== Ccdc178 Coiled-coil domain-containing protein 178 in Mus musculus ==

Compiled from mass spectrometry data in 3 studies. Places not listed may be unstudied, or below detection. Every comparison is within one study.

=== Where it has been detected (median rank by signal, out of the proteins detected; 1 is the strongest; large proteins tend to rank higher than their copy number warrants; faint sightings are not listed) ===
cortical GFP-negative cells  no. 1900 of 3900 (2 studies, 1500 to 2300)

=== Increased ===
sorted male germ cells from mouse testis | early diplotene vs late pachytene spermatocytes | 9.8× (n=3)

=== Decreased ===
sorted male germ cells from mouse testis | round spermatids vs late diplotene spermatocytes | 2.1× (n=3)
sorted male germ cells from mouse testis | zygotene vs leptotene spermatocytes | 2.2× (n=3)

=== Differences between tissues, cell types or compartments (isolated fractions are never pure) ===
Mus musculus | GFP-positive interneurons vs GFP-negative cells, both from sham mice | quantified only in Sham GFP- (n=6)